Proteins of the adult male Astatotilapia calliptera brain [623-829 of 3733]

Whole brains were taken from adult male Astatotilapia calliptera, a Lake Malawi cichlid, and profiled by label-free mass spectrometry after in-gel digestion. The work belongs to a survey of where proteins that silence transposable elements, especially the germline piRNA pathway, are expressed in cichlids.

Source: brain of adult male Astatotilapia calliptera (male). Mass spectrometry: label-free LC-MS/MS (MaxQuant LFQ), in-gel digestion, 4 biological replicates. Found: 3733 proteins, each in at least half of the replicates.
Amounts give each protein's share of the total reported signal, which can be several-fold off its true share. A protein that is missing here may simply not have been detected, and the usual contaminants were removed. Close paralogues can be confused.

| Gene or accession | Name | Amount (ppm) |
| --- | --- | --- |
| lgals3a | galectin-3-like | 250 |
| ALDH6A1 | methylmalonate-semialdehyde de | 240 |
| PRPS1L1 | ribose-phosphate pyrophospho | 240 |
| PAFAH1B1 | lissencephaly-1 homolog B- | 240 |
| ndufb6 | NADH:ubiquinone oxidoreductase | 240 |
| gnb5a | G protein subunit beta 5 | 240 |
| map1lc3a | microtubule associated protein 1 | 240 |
| h2az2a | histone H2A.V | 240 |
| rps3 | ribosomal protein S3 | 240 |
| bsg | basigin | 240 |
| pdhx | pyruvate dehydrogenase complex, | 240 |
| acsl2 | long-chain-fatty-acid--CoA li | 240 |
| si:ch211-217a12.1 | glutamic--pyruvic | 240 |
| CMPK1 | cytidine/uridine monophosphat | 240 |
| atp8a1 | ATPase phospholipid transport | 240 |
| CKM | creatine kinase M-type-like | 240 |
| etfb | electron transfer flavoprotein | 240 |
| aak1b | AP2 associated kinase 1b | 230 |
| SLC17A6 | solute carrier family 17 mem | 230 |
| cntn1b | contactin 1 | 230 |
| ncl | nucleolin | 230 |
| grhpra | glyoxylate reductase/hydroxypy | 230 |
| mtch2 | mitochondrial carrier 2 | 230 |
| ENSACLP00000039826.1 | ubiquitin-conjugating enzyme E2 N-like | 230 |
| pgls | 6-phosphogluconolactonase | 230 |
| hars | histidyl-tRNA synthetase 1 | 230 |
| bcap31 | B cell receptor associated prot | 230 |
| fam91a1 | family with sequence similar | 230 |
| ENSACLP00000035221.1 |  | 230 |
| slc44a1b | choline transporter-like prote | 230 |
| si:dkey-178k16.1 | band 4.1-like prote | 230 |
| hnrnpr | heterogeneous nuclear ribonuc | 230 |
| phf24 | PHD finger protein 24 | 230 |
| ethe1 | persulfide dioxygenase ETHE1, | 230 |
| iars2 | isoleucine--tRNA ligase, mitoch | 230 |
| ENSACLP00000009217.1 | annexin A4-like | 230 |
| pdxp | pyridoxal phosphatase | 230 |
| wdr47a | WD repeat domain 47 | 230 |
| ttyh3b | protein tweety homolog 3-like | 230 |
| wars1 | tryptophanyl-tRNA synthetase | 230 |
| gnai2a | guanine nucleotide binding pro | 230 |
| iars1 | isoleucyl-tRNA synthetase 1 | 230 |
| nsfl1c | NSFL1 cofactor | 230 |
| eif3s10 | eukaryotic translation initiat | 230 |
| arpc3 | actin-related protein 2/3 compl | 230 |
| serpina10a | protein Z-dependent prote | 230 |
| ppp3r1a | protein phosphatase 3 regula | 220 |
| cplx2 | complexin 1 | 220 |
| ENSACLP00000033384.1 | adaptin ear-binding coat-associated protein 1-l | 220 |
| napbb | beta-soluble NSF attachment pro | 220 |
| ube2v2 | ubiquitin conjugating enzyme | 220 |
| inpp5jb | inositol polyphosphate-5-pho | 220 |
| cthl | cystathionine gamma-lyase | 220 |
| aldh4a1 | aldehyde dehydrogenase 4 family | 220 |
| tln2a | talin 2 | 220 |
| vamp2 | vesicle-associated membrane p | 220 |
| plpbp | pyridoxal phosphate binding p | 220 |
| ENSACLP00000004471.1 | sorcin-like | 220 |
| gnb2 | guanine nucleotide binding pro | 220 |
| tpt1 | tumor protein, translationally- | 220 |
| add3b | gamma-adducin-like | 220 |
| prnpb | calcium-binding protein P-like | 220 |
| hagh | hydroxyacylglutathione hydrolas | 220 |
| pclob | piccolo presynaptic cytomatrix | 220 |
| ENSACLP00000040187.1 |  | 220 |
| psmb6 | proteasome subunit beta type-6-l | 220 |
| dctn1b | dynactin 1b | 220 |
| ATP6V1C1 | ATPase H+ transporting V1 sub | 220 |
| plcxd3 | phosphatidylinositol specific | 220 |
| ephx5 | epoxide hydrolase 5 | 220 |
| gas7a | growth arrest-specific 7a | 220 |
| gnai2b | G protein subunit alpha i2 | 220 |
| PSMA6 | proteasome subunit alpha type-6 | 220 |
| nt5e | 5-nucleotidase-like | 220 |
| rgs7b | regulator of G protein signali | 220 |
| cap2 | cyclase associated actin cytos | 210 |
| rogdi | rogdi atypical leucine zipper | 210 |
| dpp6a | dipeptidyl peptidase like 6 | 210 |
| cd82a | CD82 antigen-like | 210 |
| usp14 | ubiquitin specific peptidase 1 | 210 |
| rplp0 | ribosomal protein lateral stal | 210 |
| ENSACLP00000008851.1 | ADP-ribosyl cyclase/cyclic ADP-ribose hydrolase 1 | 210 |
| rps3a | ribosomal protein S3A | 210 |
| TKT | transketolase | 210 |
| slc4a10a | solute carrier family 4 mem | 210 |
| PACS1 | phosphofurin acidic cluster so | 210 |
| atp6v1c1a | V-type proton ATPase subun | 210 |
| VAPB | vesicle-associated membrane pr | 210 |
| slc8a2b | sodium/calcium exchanger 2-lik | 210 |
| ENSACLP00000002502.1 |  | 210 |
| ARHGDIA | rho GDP-dissociation inhibit | 210 |
| sord | sorbitol dehydrogenase | 210 |
| PFN2 | profilin-2-like | 210 |
| cpe | carboxypeptidase E | 210 |
| ENSACLP00000024239.1 | tropomyosin alpha-3 chain-like | 210 |
| ENSACLP00000027514.1 | ADP/ATP translocase 3 | 210 |
| nudt14 | nudix hydrolase 14 | 210 |
| ENSACLP00000030351.1 |  | 210 |
| igsf3 | immunoglobulin superfamily me | 210 |
| cntnap1 | contactin associated protein 1 | 210 |
| cpt2 | carnitine palmitoyltransferase | 210 |
| ENSACLP00000025647.1 | ubiquitin conjugating enzyme E2 L3 | 210 |
| crip2 | cysteine-rich protein 2-like | 210 |
| aldh9a1b | aldehyde dehydrogenase fam | 210 |
| clasp2 | cytoplasmic linker associated | 200 |
| acadl | acyl-CoA dehydrogenase long ch | 200 |
| zgc:63587 | septin-2 | 200 |
| si:dkey-191g9.5 | rap1 GTPase-GDP diss | 200 |
| ENSACLP00000029444.1 |  | 200 |
| abhd11 | abhydrolase domain containing | 200 |
| ap1b1 | adaptor related protein compl | 200 |
| cpne1 | copine-1-like | 200 |
| ENSACLP00000037381.1 | cystatin-like | 200 |
| stxbp6 | syntaxin binding protein 6 | 200 |
| ncalda | neurocalcin-delta A | 200 |
| ndufs4 | NADH:ubiquinone oxidoreducta | 200 |
| copb1 | coatomer protein complex subuni | 200 |
| plcl1 | phospholipase C like 1 (inacti | 200 |
| hnrnpa3 | heterogeneous nuclear ribon | 200 |
| TOM1L2 | target of myb1 like 2 membrane | 200 |
| dclk1b | doublecortin-like kinase 1b | 200 |
| sept8b | septin-8-A-like | 200 |
| atp5md | ATP synthase membrane subunit DA | 200 |
| mtap | methylthioadenosine phosphorylas | 200 |
| gnb1b | guanine nucleotide-binding pro | 200 |
| aass | aminoadipate-semialdehyde synth | 200 |
| ENSACLP00000030316.1 | uncharacterized LOC113014090 | 200 |
| NDUFA4 | NDUFA4 mitochondrial complex ass | 200 |
| stxbp5a | syntaxin binding protein 5 | 200 |
| zgc:91860 | KIAA0513 ortholog | 200 |
| MARCKS | myristoylated alanine rich pr | 190 |
| si:dkey-172j4.3 | diacylglycerol kinase | 190 |
| oxr1b | oxidation resistance 1 | 190 |
| ENSACLP00000012447.1 | versican core protein-like | 190 |
| acad9 | acyl-CoA dehydrogenase family | 190 |
| gna11b | guanine nucleotide-binding p | 190 |
| vps29 | VPS29 retromer complex component | 190 |
| PHB2 | prohibitin-2-like | 190 |
| NDUFA13 | NADH:ubiquinone oxidoreducta | 190 |
| calb2b | calretinin-like | 190 |
| chl1b | cell adhesion molecule L1 like | 190 |
| ENSACLP00000016790.1 | ras-related protein Rap-1b | 190 |
| ENSACLP00000034880.1 | band 4.1-like protein 1 | 190 |
| DDAH1 | dimethylarginine dimethylamino | 190 |
| hsdl2 | hydroxysteroid dehydrogenase l | 190 |
| twf1a | twinfilin actin binding protein | 190 |
| prpf19 | pre-mRNA processing factor 19 | 190 |
| ENSACLP00000002202.1 | protein phosphatase 1B-like | 190 |
| rps5 | ribosomal protein S5 | 190 |
| uchl3 | ubiquitin carboxyl-terminal es | 190 |
| gnb1a | guanine nucleotide-binding pr | 190 |
| si:ch211-215k15.4 | fucolectin-4-like | 190 |
| lars1b | leucyl-tRNA synthetase 1 | 190 |
| ENSACLP00000037167.1 |  | 190 |
| ptprna | receptor-type tyrosine-protei | 190 |
| strap | serine/threonine kinase recep | 190 |
| thop1 | thimet oligopeptidase-like | 190 |
| pde1a | phosphodiesterase 1A | 190 |
| retsat | retinol saturase | 190 |
| nhlrc2 | NHL repeat containing 2 | 190 |
| ppm1aa | protein phosphatase, Mg2+/Mn | 190 |
| ENSACLP00000004663.1 | ciliary neurotrophic factor-like | 190 |
| calr3b | calreticulin-like | 190 |
| dnaja2b | DnaJ heat shock protein famil | 190 |
| hibch | 3-hydroxyisobutyryl-CoA hydrol | 180 |
| rpn1 | ribophorin I | 180 |
| IDH3A | isocitrate dehydrogenase | 180 |
| sh3bgrl | SH3 domain binding glutamate | 180 |
| rps16 | ribosomal protein S16 | 180 |
| ppp3ca | serine/threonine-protein pho | 180 |
| ppp6r2b | protein phosphatase 6 regula | 180 |
| crtac1a | cartilage acidic protein 1-l | 180 |
| cacna2d2b | voltage-dependent calcium | 180 |
| sept8a | septin-8-A | 180 |
| cadm3 | cell adhesion molecule 3 | 180 |
| PLCB4 | phospholipase C beta 4 | 180 |
| idh3g | isocitrate dehydrogenase (NAD | 180 |
| AP2A2 | AP-2 complex subunit alpha-2 | 180 |
| prkar2aa | protein kinase cAMP-depende | 180 |
| rps12 | ribosomal protein S12 | 180 |
| ENSACLP00000037774.1 | cofilin-2-like | 180 |
| gabra1 | gamma-aminobutyric acid rece | 180 |
| nt5dc3 | 5-nucleotidase domain-contai | 180 |
| eef1a1a | elongation factor 1-alpha 1- | 180 |
| zgc:153704 | lipocalin-like | 180 |
| sgip1a | SH3GL interacting endocytic | 180 |
| tspan2a | CD9 antigen-like | 180 |
| sdsl | serine dehydratase-like | 180 |
| aldh16a1 | aldehyde dehydrogenase 16 fa | 180 |
| acanb | aggrecan b | 180 |
| map1sb | microtubule-associated prote | 180 |
| bpgm | bisphosphoglycerate mutase | 180 |
| fgb | fibrinogen beta chain | 180 |
| kpnb1 | karyopherin subunit beta 1 | 170 |
| myh14 | myosin, heavy chain 14, non-mu | 170 |
| mgst3a | microsomal glutathione S-tra | 170 |
| msna | moesin | 170 |
| rpl10a | ribosomal protein L10a | 170 |
| kpnb3 | importin 5 | 170 |
| ENSACLP00000003058.1 |  | 170 |
| acaca | acetyl-CoA carboxylase alpha | 170 |
| ndrg1a | protein NDRG1-like | 170 |
| psmb4 | proteasome 20S subunit beta 4 | 170 |
| pa2g4b | proliferation-associated 2G4 | 170 |
| sdcbp2 | syndecan binding protein (sy | 170 |
| tmem163a | transmembrane protein 163-l | 170 |
| rps4x | ribosomal protein S4 X-linked | 170 |